## CHLRE_01g025551v5, Uncharacterized protein in Chlamydomonas reinhardtii

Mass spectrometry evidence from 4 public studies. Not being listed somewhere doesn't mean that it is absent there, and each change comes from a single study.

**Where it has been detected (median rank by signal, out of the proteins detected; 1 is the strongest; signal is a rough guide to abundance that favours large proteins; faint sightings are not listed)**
cultured cells  rank 3400 of 9200 (2 studies, 1800 to 5000)

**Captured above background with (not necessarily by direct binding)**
anti-HA pull-downs from Chlamydomonas reinhardtii cells; HA-tagged uS3 pull-down (chloramphenicol) vs wild-type untagged control pull-down: quantified only in uS3 chloramphenicol (n=3)

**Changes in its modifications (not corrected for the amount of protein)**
S1427 phosphorylation (CHLRE_01g025551v5): Chlamydomonas reinhardtii cells grown photoautotrophically in TP medium (strains CC-124, CC-125 and CC-4375 IFT46::YFP); high light for 24 h vs normal light: 2× lower (n=12)